Title: rpl-28 (Large ribosomal subunit protein uL15), Neurospora crassa

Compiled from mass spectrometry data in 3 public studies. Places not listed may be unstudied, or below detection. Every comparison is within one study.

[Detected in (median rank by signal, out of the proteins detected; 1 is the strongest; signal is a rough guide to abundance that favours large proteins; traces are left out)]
• cultured cells: #130 of 3200 (2 studies, 26 to 240)
• mycelium: #400 of 3600 (1 study)
• conidia: #530 of 3600 (1 study)